Protein content of wild-type mouse brain synaptosomes (1 to 428 of 3002)

Synaptosomes are sealed nerve terminals pinched off when brain tissue is gently homogenized, then isolated by centrifugation. They keep their synaptic vesicles, presynaptic machinery and mitochondria, so they are widely used to study the presynapse. These preparations came from wild-type C57BL/6J mice, the littermate controls for a VAMP4 knockout study.

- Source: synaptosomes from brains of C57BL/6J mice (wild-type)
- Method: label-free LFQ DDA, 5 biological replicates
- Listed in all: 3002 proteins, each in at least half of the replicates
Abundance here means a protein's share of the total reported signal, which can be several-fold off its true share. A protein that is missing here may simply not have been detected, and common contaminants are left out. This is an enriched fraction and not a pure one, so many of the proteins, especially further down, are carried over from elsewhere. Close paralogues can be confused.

Rank	Gene	Protein id	Amount (ppm)	Detected in
1	Mbp	P04370	31000	5/5
2	Actb	P60710	25000	5/5
3	Atp1a3	Q6PIC6	25000	5/5
4	Tuba1a/Tuba3a	P68369	25000	5/5
5	Tubb2b	Q9CWF2	23000	5/5
6	Atp5f1b	P56480	18000	5/5
7	Plp1	P60202	18000	5/5
8	Atp5f1a	Q03265	17000	5/5
9	Cnp	P16330	13000	5/5
10	Slc25a4	P48962	13000	5/5
11	Cltc	Q68FD5	12000	5/5
12	Dpysl2	O08553	11000	5/5
13	Mdh2	P08249	11000	5/5
14	Gapdh	P16858	10000	5/5
15	Sptan1	P16546	9700	5/5
16	Stxbp1	O08599	9500	5/5
17	Aco2	Q99KI0	9400	5/5
18	Got2	P05202	8200	5/5
19	Camk2a	P11798	7700	5/5
20	Ckb	Q04447	7600	5/5
21	Atp1b1	P14094	7300	5/5
22	Vdac1	Q60932	7200	5/5
23	Pkm	P52480	7000	5/5
24	Slc1a2	P43006	7000	5/5
25	Aldoa	P05064	6900	5/5
26	Syn1	O88935	6900	5/5
27	Tubb4b	P68372	6800	5/5
28	Hspa8	P63017	6500	5/5
29	Sptbn1	Q62261	6500	5/5
30	Hk1	P17710	6300	5/5
31	Nsf	P46460	6200	5/5
32	Cs	Q9CZU6	6100	5/5
33	Eno1	P17182	5700	5/5
34	Dnm1	P39053	5500	5/5
35	Ywhaz	P63101	5400	5/5
36	Gnao1	P18872	5200	5/5
37	Gnb1	P62874	5100	5/5
38	Atp6v1a	P50516	4900	5/5
39	Atp1a2	Q6PIE5	4900	5/5
40	Basp1	Q91XV3	4800	5/5
41	Glud1	P26443	4300	5/5
42	Hspd1	P63038	4100	5/5
43	Slc25a3	Q8VEM8	3800	5/5
44	Snap25	P60879	3800	5/5
45	Glul	P15105	3700	5/5
46	Atp1a1	Q8VDN2	3700	5/5
47	Uqcrc2	Q9DB77	3700	5/5
48	Syn2	Q64332	3600	5/5
49	Abat	P61922	3600	5/5
50	Syt1	P46096	3500	5/5
51	Cox4i1	P19783	3400	5/5
52	Pgk1	P09411	3300	5/5
53	Ppia	P17742	3200	5/5
54	Stx1b	P61264	3200	5/5
55	Mdh1	P14152	3000	5/5
56	Crmp1	P97427	2900	5/5
57	Ckmt1	P30275	2900	5/5
58	Gpm6a	P35802	2900	5/5
59	Tpi1	P17751	2900	5/5
60	Ap2b1	Q9DBG3	2800	5/5
61	Idh3a	Q9D6R2	2800	5/5
62	Uqcrc1	Q9CZ13	2800	5/5
63	Atp2b2	Q9R0K7	2800	5/5
64	Ncam1	P13595	2700	5/5
65	Pdha1	P35486	2700	5/5
66	Tubb3	Q9ERD7	2700	5/5
67	Gpi	P06745	2700	5/5
68	Atp5po	Q9DB20	2600	5/5
69	Atp5pb	Q9CQQ7	2600	5/5
70	Ndufs1	Q91VD9	2600	5/5
71	Vdac2	Q60930	2500	5/5
72	Dync1h1	Q9JHU4	2500	5/5
73	Thy1	P01831	2500	5/5
74	Slc25a12	Q8BH59	2400	5/5
75	Dld	O08749	2400	5/5
76	Atp6v0a1	Q9Z1G4	2400	5/5
77	Atp6v1b2	P62814	2400	5/5
78	Pgam1	Q9DBJ1	2300	5/5
79	Ank2	Q8C8R3	2300	5/5
80	Slc25a5	P51881	2300	5/5
81	Atp5pd	Q9DCX2	2300	5/5
82	Actc1/Acta1	P68033	2300	5/5
83	Ywhae	P62259	2200	5/5
84	Calm3/Calm2/Calm1/…	P0DP28	2200	5/5
85	Immt	Q8CAQ8	2200	5/5
86	Hsp90ab1	P11499	2100	5/5
87	Septin7	O55131	2100	5/5
88	Atp5f1c	Q91VR2	2000	5/5
89	Ldhb	P16125	2000	5/5
90	Acat1	Q8QZT1	2000	5/5
91	Cntn1	P12960	2000	5/5
92	Got1	P05201	2000	5/5
93	Ogdh	Q60597	2000	5/5
94	Gnai2	P08752	2000	5/5
95	Sod2	P09671	2000	5/5
96	Sdha	Q8K2B3	1900	5/5
97	Eno2	P17183	1900	5/5
98	Camk2b	P28652	1900	5/5
99	Pdhb	Q9D051	1900	5/5
100	Pacsin1	Q61644	1800	5/5
101	Cfl1	P18760	1800	5/5
102	Mtco2	P00405	1800	5/5
103	Rab3a	P63011	1800	5/5
104	Septin5	Q9Z2Q6	1800	5/5
105	Aldoc	P05063	1800	5/5
106	Sh3gl2	Q62420	1800	5/5
107	Bsn	O88737	1700	5/5
108	Sucla2	Q9Z2I9	1700	5/5
109	Gap43	P06837	1700	5/5
110	Sncb	Q91ZZ3	1700	5/5
111	Uchl1	Q9R0P9	1700	5/5
112	Hspa9	P38647	1700	5/5
113	Ppp3ca	P63328	1700	5/5
114	Vamp2	P63044	1700	5/5
115	Cox5a	P12787	1700	5/5
116	Ap2a1	P17426	1700	5/5
117	Fh	P97807	1700	5/5
118	Ndufv1	Q91YT0	1600	5/5
119	Tufm	Q8BFR5	1600	5/5
120	Ywhag	P61982	1600	5/5
121	Gls	D3Z7P3	1600	5/5
122	Gpd2	Q64521	1600	5/5
123	Prdx5	P99029	1600	5/5
124	Sirt2	Q8VDQ8	1600	5/5
125	Ldha	P06151	1600	5/5
126	Snap91	Q61548	1600	5/5
127	Ap2m1	P84091	1600	5/5
128	Vdac3	Q60931	1500	5/5
129	Eef1a2	P62631	1500	5/5
130	Cldn11	Q60771	1500	5/5
131	Hsp90aa1	P07901	1500	5/5
132	Map6	Q7TSJ2	1500	5/5
133	Cyc1	Q9D0M3	1500	5/5
134	Gdi1	P50396	1500	5/5
135	Idh3g	P70404	1400	5/5
136	Ndufa4	Q62425	1400	5/5
137	Atp2b1	G5E829	1400	5/5
138	Mapt	P10637	1400	5/5
139	Pebp1	P70296	1400	5/5
140	Tubb4a	Q9D6F9	1400	5/5
141	Ndufa9	Q9DC69	1400	5/5
142	Syp	Q62277	1400	5/5
143	Nefm	P08553	1400	5/5
144	Atp1b2	P14231	1400	5/5
145	Dlg4	Q62108	1400	5/5
146	Cox6a1	P43024	1300	5/5
147	Ca2	P00920	1300	5/5
148	Gstm1	P10649	1300	5/5
149	Dlat	Q8BMF4	1300	5/5
150	Nptn	P97300	1300	5/5
151	Oxct1	Q9D0K2	1300	5/5
152	Syngap1	F6SEU4	1300	5/5
153	Atp6v1e1	P50518	1300	5/5
154	Ndufs2	Q91WD5	1300	5/5
155	Hspe1	Q64433	1200	5/5
156	Napb	P28663	1200	5/5
157	Ap2a2	P17427	1200	5/5
158	Atp6v0d1	P51863	1200	5/5
159	Arf3/Arf2	P61205	1200	5/5
160	Gnb2	P62880	1200	5/5
161	Cycs	P62897	1200	5/5
162	Ywhab	Q9CQV8	1200	5/5
163	Uba52	P62984	1200	5/5
164	Slc12a5	Q91V14	1200	5/5
165	Gdi2	Q61598	1200	5/5
166	Slc1a3	P56564	1200	5/5
167	Tuba4a	P68368	1200	5/5
168	Tuba1b	P05213	1200	5/5
169	Tubb5	P99024	1200	5/5
170	Tubb2a	Q7TMM9	1200	5/5
171	Synj1	Q8CHC4	1100	5/5
172	Vsnl1	P62761	1100	5/5
173	Dpysl3	Q62188	1100	5/5
174	Sv2a	Q9JIS5	1100	5/5
175	Ahcyl1	Q80SW1	1100	5/5
176	Slc3a2	P10852	1100	5/5
177	Pfkm	P47857	1100	5/5
178	Dmxl2	Q8BPN8	1100	5/5
179	Snca	O55042	1100	5/5
180	Slc25a11	Q9CR62	1100	5/5
181	Actn1	Q7TPR4	1100	5/5
182	Nme1	P15532	1100	5/5
183	Ywhah	P68510	1100	5/5
184	Gatd3	Q9D172	1100	5/5
185	Cox6b1	P56391	1100	5/5
186	Pc	Q05920	1100	5/5
187	Rtn1	Q8K0T0	1100	5/5
188	Pygb	Q8CI94	1000	5/5
189	Mag	P20917	1000	5/5
190	Slc25a22	Q9D6M3	1000	5/5
191	Ndrg2	Q9QYG0	1000	5/5
192	Myo5a	Q99104	1000	5/5
193	Atp2a2	O55143	1000	5/5
194	Pclo	Q9QYX7	1000	5/5
195	Tomm70	Q9CZW5	1000	5/5
196	Ppp2r1a	Q76MZ3	1000	5/5
197	Ndufa10	Q99LC3	1000	5/5
198	Uba1	Q02053	1000	5/5
199	Opa1	P58281	1000	5/5
200	Mog	Q61885	1000	5/5
201	Rac1/Rac2	P63001	1000	5/5
202	Aldh5a1	Q8BWF0	990	5/5
203	Cend1	Q9JKC6	990	5/5
204	Cox6c	Q9CPQ1	980	5/5
205	Sfxn3	Q91V61	980	5/5
206	Cadps	Q80TJ1	980	5/5
207	Amph	Q7TQF7	980	5/5
208	Stx1a	O35526	980	5/5
209	Uqcrb	Q9D855	970	5/5
210	Atp6v1h	Q8BVE3	960	5/5
211	Nefl	P08551	930	5/5
212	Cisd1	Q91WS0	930	5/5
213	Septin6	Q9R1T4	920	5/5
214	Vcp	Q01853	920	5/5
215	Map1b	P14873	920	5/5
216	Myh10	Q61879	910	5/5
217	Rab6a	P35279	900	5/5
218	Atp5f1d	Q9D3D9	890	5/5
219	Nckap1	P28660	880	5/5
220	Phb2	O35129	870	5/5
221	Atp6v1c1	Q9Z1G3	870	5/5
222	Epb41l3	Q9WV92	870	5/5
223	Slc4a4	O88343	850	5/5
224	Plec	Q9QXS1	850	5/5
225	Hspa4	Q61316	830	5/5
226	Dpysl5	Q9EQF6	830	5/5
227	Prkcg	P63318	830	5/5
228	Tkt	P40142	820	5/5
229	Nfasc	Q810U3	820	5/5
230	Sod1	P08228	820	5/5
231	Uqcrfs1	Q9CR68	810	5/5
232	Prdx6	O08709	810	5/5
233	Ina	P46660	800	5/5
234	Slc6a11	P31650	800	5/5
235	Gda	Q9R111	790	5/5
236	Septin3	Q9Z1S5	790	5/5
237	Suclg1	Q9WUM5	790	5/5
238	Fscn1	Q61553	780	5/5
239	Dlst	Q9D2G2	780	5/5
240	Cox5b	P19536	770	5/5
241	Fasn	P19096	770	5/5
242	Nipsnap1	O55125	770	5/5
243	Prdx1	P35700	770	5/5
244	Ndufs3	Q9DCT2	760	5/5
245	Rtn4	Q99P72	760	5/5
246	Dnajc5	P60904	760	5/5
247	Srcin1	Q9QWI6	760	5/5
248	Map1a	Q9QYR6	760	5/5
249	Bdh1	Q80XN0	740	5/5
250	Rph3a	P47708	730	5/5
251	Phb1	P67778	730	5/5
252	Sdhb	Q9CQA3	730	5/5
253	Cadm3	Q99N28	710	5/5
254	Eef1a1	P10126	710	5/5
255	Ndufa8	Q9DCJ5	710	5/5
256	Tppp	Q7TQD2	710	5/5
257	Pfkp	Q9WUA3	710	5/5
258	Wdr1	O88342	700	5/5
259	Slc17a7	Q3TXX4	690	5/5
260	Bin1	O08539	690	5/5
261	Cyfip2	Q5SQX6	690	5/5
262	Hspa5	P20029	690	5/5
263	Map2	P20357	690	5/5
264	Atp5if1	O35143	680	5/5
265	Lsamp	Q8BLK3	680	5/5
266	Prdx2	Q61171	670	5/5
267	Cadm2	Q8BLQ9	670	5/5
268	Rtn3	Q9ES97	660	5/5
269	Prdx3	P20108	650	5/5
270	Hbb-b1	P02088	650	5/5
271	Gstp1/Gstp2	P19157	640	5/5
272	Gpm6b	P35803	640	5/5
273	Tpm3	P21107	640	5/5
274	Ndufa12	Q7TMF3	630	5/5
275	Rab1a	P62821	630	5/5
276	Sv2b	Q8BG39	630	5/5
277	Ywhaq	P68254	630	5/5
278	Stip1	Q60864	610	5/5
279	Hadha	Q8BMS1	610	5/5
280	Rab14	Q91V41	600	5/5
281	Npepps	Q11011	600	5/5
282	Pdia3	P27773	600	5/5
283	Septin8	Q8CHH9	600	5/5
284	Gria2	P23819	600	5/5
285	Cd81	P35762	600	5/5
286	Dpp6	Q9Z218	590	5/5
287	Cap1	P40124	590	5/5
288	Add1	Q9QYC0	590	5/5
289	Hadhb	Q99JY0	570	5/5
290	Atp5mg	Q9CPQ8	570	5/5
291	Aldh2	P47738	570	5/5
292	Prkcb	P68404	570	5/5
293	Rab2a	P53994	560	5/5
294	Ctnna2	Q61301	560	5/5
295	Baiap2	Q8BKX1	560	5/5
296	Napg	Q9CWZ7	560	5/5
297	Ntm	Q99PJ0	550	5/5
298	Igsf8	Q8R366	550	5/5
299	Atp5mf	P56135	550	5/5
300	Atp6v1d	P57746	540	5/5
301	Dlg2	Q91XM9	540	5/5
302	Phf24	Q80TL4	540	5/5
303	Mtch2	Q791V5	530	5/5
304	Calr	P14211	530	5/5
305	Arpc1a	Q9R0Q6	530	5/5
306	Dpysl4	O35098	520	5/5
307	Letm1	Q9Z2I0	520	5/5
308	Wdr7	Q920I9	520	5/5
309	Ctnnb1	Q02248	520	5/5
310	Camkv	Q3UHL1	520	5/5
311	Dynll2	Q9D0M5	520	5/5
312	Atp6v1g2	Q9WTT4	520	5/5
313	Qdpr	Q8BVI4	510	5/5
314	Mapk1	P63085	510	5/5
315	Mif	P34884	510	5/5
316	Ppp2cb	P62715	500	5/5
317	Arhgdia	Q99PT1	500	5/5
318	Slc6a1	P31648	490	5/5
319	Ndufb8	Q9D6J5	490	5/5
320	Capzb	P47757	490	5/5
321	Capza2	P47754	490	5/5
322	Nipsnap2	O55126	480	5/5
323	Acot7	Q91V12	480	5/5
324	Cand1	Q6ZQ38	480	5/5
325	Coro1a	O89053	480	5/5
326	Dnm1l	Q8K1M6	480	5/5
327	Hsp90b1	P08113	480	5/5
328	Eef2	P58252	480	5/5
329	Prkar2b	P31324	480	5/5
330	Dnajc6	Q80TZ3	470	5/5
331	Tagln3	Q9R1Q8	470	5/5
332	Slc8a2	Q8K596	470	5/5
333	Mtco1	P00397	470	5/5
334	Sfxn5	Q925N0	470	5/5
335	Plcb1	Q9Z1B3	470	5/5
336	Oxr1	Q4KMM3	470	5/5
337	Epb41l1	Q9Z2H5	460	5/5
338	Aldh6a1	Q9EQ20	460	5/5
339	Stmn1	P54227	460	5/5
340	Acly	Q91V92	460	5/5
341	Arpc2	Q9CVB6	450	5/5
342	Ncdn	Q9Z0E0	450	5/5
343	Ndufa13	Q9ERS2	450	5/5
344	Hpca	P84075	450	5/5
345	Septin11	Q8C1B7	450	5/5
346	Atp6v0c	P63082	450	5/5
347	Canx	P35564	450	5/5
348	Mgst3	Q9CPU4	440	5/5
349	Cacna2d1	O08532	440	5/5
350	Ndufs6	P52503	440	5/5
351	Hba	P01942	440	5/5
352	Cplx2	P84086	440	5/5
353	Uqcrq	Q9CQ69	440	5/5
354	Ndufb10	Q9DCS9	440	5/5
355	Gja1	P23242	440	5/5
356	Ndufv2	Q9D6J6	440	5/5
357	Acsl6	Q91WC3	440	5/5
358	Rap1a	P62835	440	5/5
359	Idh2	P54071	440	5/5
360	Map2k1	P31938	430	5/5
361	Hspa4l	P48722	430	5/5
362	Ndufb9	Q9CQJ8	430	5/5
363	Homer1	Q9Z2Y3	430	5/5
364	Prkaca	P05132	420	5/5
365	Pitpna	P53810	420	5/5
366	Clta	O08585	420	5/5
367	Gnaq	P21279	410	5/5
368	Usp5	P56399	410	5/5
369	Sirpa	P97797	410	5/5
370	Dctn1	O08788	400	5/5
371	Usp48	Q3V0C5	400	4/5
372	Actr2	P61161	400	5/5
373	Hspa12a	Q8K0U4	400	5/5
374	Ndufa6	Q9CQZ5	400	5/5
375	Ddah1	Q9CWS0	390	5/5
376	Pafah1b1	P63005	390	5/5
377	Gnai1	B2RSH2	390	5/5
378	Acadl	P51174	390	5/5
379	Rab11b	P46638	390	5/5
380	Rab10	P61027	390	5/5
381	Actr3	Q99JY9	390	5/5
382	Lonp1	Q8CGK3	390	5/5
383	Cct2	P80314	390	5/5
384	Cap2	Q9CYT6	380	5/5
385	Ncam2	O35136	380	5/5
386	Lrpprc	Q6PB66	380	5/5
387	Ap1b1	O35643	380	5/5
388	Bcas1	Q80YN3	380	5/5
389	Vps35	Q9EQH3	380	5/5
390	Fkbp1a	P26883	380	5/5
391	Atp2b4	Q6Q477	370	5/5
392	Rhoa	Q9QUI0	370	5/5
393	H4c1	P62806	370	5/5
394	Pgm1	Q9D0F9	370	5/5
395	Ehd3	Q9QXY6	370	5/5
396	Etfa	Q99LC5	370	5/5
397	Cntnap1	O54991	370	5/5
398	Aak1	Q3UHJ0	370	5/5
399	Actn4	P57780	370	5/5
400	Lgi1	Q9JIA1	360	5/5
401	Hint1	P70349	360	5/5
402	Pdhx	Q8BKZ9	360	5/5
403	Ndufs8	Q8K3J1	360	5/5
404	Erc2	Q6PH08	360	5/5
405	Aldh7a1	Q9DBF1	360	5/5
406	Pfkl	P12382	360	5/5
407	Fabp5	Q05816	360	5/5
408	Cadm1	Q8R5M8	360	5/5
409	Pde2a	Q922S4	360	5/5
410	Pcca	Q91ZA3	350	5/5
411	Echs1	Q8BH95	350	5/5
412	Cdc42	P60766	350	5/5
413	Gad2	P48320	350	5/5
414	Aldh1l1	Q8R0Y6	350	5/5
415	Palm	Q9Z0P4	350	5/5
416	Negr1	Q80Z24	350	5/5
417	Pcmt1	P23506	350	5/5
418	Cyb5b	Q9CQX2	340	5/5
419	Samm50	Q8BGH2	340	5/5
420	Ppp1ca	P62137	340	5/5
421	Ap2s1	P62743	340	5/5
422	Ndufa5	Q9CPP6	340	5/5
423	Chchd3	Q9CRB9	340	5/5
424	Anxa6	P14824	340	5/5
425	Nrcam	Q810U4	330	5/5
426	Hsph1	Q61699	330	5/5
427	Park7	Q99LX0	330	5/5
428	Cct3	P80318	330	5/5

Myelin basic protein, proteolipid protein and CNPase rank near the top, reflecting the myelin membranes that commonly co-purify in crude synaptosome preparations. Alongside them sit abundant mitochondrial enzymes and ATP synthase subunits, as expected for terminals rich in mitochondria. Presynaptic proteins such as Munc18-1 (Stxbp1), synapsins, NSF, dynamin-1, SNAP-25 and synaptotagmin-1 are also prominent.